Title: Vacuolar proton pump homolog1 (ZEAMMB73_Zm00001d045139), Zea mays [A0A1D6NTY5]

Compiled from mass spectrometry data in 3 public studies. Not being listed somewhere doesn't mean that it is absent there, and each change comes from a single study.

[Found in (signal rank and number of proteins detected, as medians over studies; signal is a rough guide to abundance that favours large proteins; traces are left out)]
• leaf — no. 220 of 1500 (1 study)
• root (Zea mays with Herbaspirillum seropedicae) — no. 440 of 1000 (1 study)
• root — no. 690 of 2200 (1 study)

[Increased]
• PEG osmotic stress vs control in sensitive line [leaves of popcorn maize seedlings of the osmotic-sensitive inbred line 1877-3]: 2.5x (n=3)